== Cer 34:2;O2 ==

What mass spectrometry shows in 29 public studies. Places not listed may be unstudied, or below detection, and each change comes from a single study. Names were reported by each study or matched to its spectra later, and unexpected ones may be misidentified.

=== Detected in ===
blood plasma (Homo sapiens); 6 studies
blood serum (Homo sapiens); 2 studies
basal ganglia (Mus musculus); 2 studies
cerebellum (Mus musculus); 2 studies
cerebral cortex (Mus musculus); 2 studies
hippocampus (Mus musculus); 2 studies
hypothalamus (Mus musculus); 2 studies
medulla (Mus musculus); 2 studies
midbrain (Mus musculus); 2 studies
olfactory bulb (Mus musculus); 2 studies
pons (Mus musculus); 2 studies
thalamus (Mus musculus); 2 studies
cultured cells (Trypanosoma brucei brucei); 2 studies
duodenum (Canis lupus familiaris); 1 study
ileum (Canis lupus familiaris); 1 study
colon (Canis lupus familiaris); 1 study
rectum (Canis lupus familiaris); 1 study
MDA-MB-468 cells (Homo sapiens); 1 study
adipocytes (Homo sapiens); 1 study
urine (Homo sapiens); 1 study
kidney (Homo sapiens); 1 study
K562 cells (Homo sapiens); 1 study
tongue (Homo sapiens); 1 study
jejunum lumen (Homo sapiens); 1 study
liver (Homo sapiens); 1 study
22Rv1 cells (Homo sapiens); 1 study
BE(2) cells (Homo sapiens); 1 study
CHLA-122 cells (Homo sapiens); 1 study
CHLA-15 cells (Homo sapiens); 1 study
umbilical cord blood plasma (Homo sapiens); 1 study
cord blood plasma (Homo sapiens); 1 study
intestinal lumen (Homo sapiens); 1 study
stool (Homo sapiens); 1 study
juvenile whole animal (Metacarcinus magister); 1 study
cecal contents (Mus musculus); 1 study
gastric antrum (Mus musculus); 1 study
gastric corpus (Mus musculus); 1 study
heart (Mus musculus); 1 study
liver (Mus musculus); 1 study
liver tumor (Mus musculus); 1 study

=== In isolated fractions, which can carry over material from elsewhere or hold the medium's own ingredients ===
culture medium (Cricetulus griseus); 1 study
gastric antrum, isolated glands (Mus musculus); 1 study
gastric corpus, isolated glands (Mus musculus); 1 study

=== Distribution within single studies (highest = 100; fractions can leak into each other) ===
Mus musculus: hypothalamus 100, basal ganglia 76, hippocampus 73, cerebral cortex 71, down to medulla 3

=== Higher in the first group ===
R92W-TnT mutant vs control [hearts of mice]: 2.2x (n=8)
SART1 knockout liver tumors vs wild type liver, at 18 months [liver tumors of male Alb-Cre mice aged 18 months vs livers of male Alb-Cre mice aged 18 months]: 3.3x (n=3)
focal segmental glomerulosclerosis vs healthy [human urine]: 2.2x (n=9)
minimal change disease vs healthy [human urine]: 2.7x (n=10)

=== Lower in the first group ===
16 weeks vs 3 weeks old [cerebellum of male and female C57BL/6NCrl mice]: 5x (n=16)

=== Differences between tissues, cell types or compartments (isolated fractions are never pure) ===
cerebellum vs cerebral cortex, both 16 weeks old [Mus musculus]: 17x lower (n=16)
cerebellum vs cerebral cortex [brain regions of 92-week-old wild-type C57BL/6N mice]: 5.1x lower (n=16)
olfactory bulb vs cerebral cortex [brain regions of 92-week-old wild-type C57BL/6N mice]: 4.4x lower (n=15)